**yojO (Uncharacterized protein YojO) in Bacillus subtilis [O31849]**

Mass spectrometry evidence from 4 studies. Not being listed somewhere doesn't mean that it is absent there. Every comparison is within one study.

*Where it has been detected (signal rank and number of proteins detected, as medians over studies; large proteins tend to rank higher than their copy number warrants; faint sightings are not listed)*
• cultured cells  no. 690 of 1700 (3 studies, 660 to 1100)
• pellicle biofilm  no. 1600 of 2500 (1 study)

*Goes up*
• ymcA deletion vs wild type, late exponential phase [Bacillus subtilis 168 cells grown in LB]: 1.7x (n=4)